VIT_03s0180g00130 (D-3-phosphoglycerate dehydrogenase) in Vitis vinifera [F6I5Y5]

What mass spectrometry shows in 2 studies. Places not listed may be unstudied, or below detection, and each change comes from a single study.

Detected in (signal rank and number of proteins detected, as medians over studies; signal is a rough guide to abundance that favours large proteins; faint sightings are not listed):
leaf petiole (Vitis vinifera with Grapevine red blotch virus) — #220 of 4000 (1 study)
leaf petiole — #300 of 3900 (1 study)
berry mesocarp — #240 of 1400 (1 study)
young leaf (Vitis vinifera with Grapevine red blotch virus) — #330 of 2400 (1 study)
young leaf — #340 of 2400 (1 study)
leaf (Vitis vinifera with Grapevine red blotch virus) — #400 of 3000 (1 study)
leaf — #440 of 2900 (1 study)

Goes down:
veraison vs pre-veraison [berry mesocarp of Niagara Rosada grapevine]: 2.5-fold (n=3)
post-veraison vs pre-veraison [berry mesocarp of Niagara Rosada grapevine]: 3.1-fold (n=3)